# Drosophila melanogaster mTTF (Transcription termination factor, mitochondrial)

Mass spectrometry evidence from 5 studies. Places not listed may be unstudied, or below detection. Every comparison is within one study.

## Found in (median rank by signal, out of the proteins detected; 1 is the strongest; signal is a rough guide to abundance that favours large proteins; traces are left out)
S2R+ cells [no. 2600 of 4200 (1 study)]
prepupa [no. 4500 of 6900 (1 study)]

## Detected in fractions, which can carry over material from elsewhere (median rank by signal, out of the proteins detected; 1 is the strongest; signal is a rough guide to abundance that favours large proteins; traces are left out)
Kc167 cells, nucleus [no. 1000 of 3600 (1 study)]

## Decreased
POLγ exonuclease-deficient mtDNA mutator vs tamas wild-type control — whole third instar Drosophila melanogaster larvae — 2.4x (n=4)

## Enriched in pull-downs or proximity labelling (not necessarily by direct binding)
Shu-FLAG pull-down vs luciferase-FLAG pull-down — anti-FLAG pull-downs from Drosophila melanogaster OSCs expressing Shu-FLAG vs anti-FLAG pull-downs from Drosophila melanogaster OSCs expressing luciferase-FLAG — quantified only in Shu-FLAG (n=3)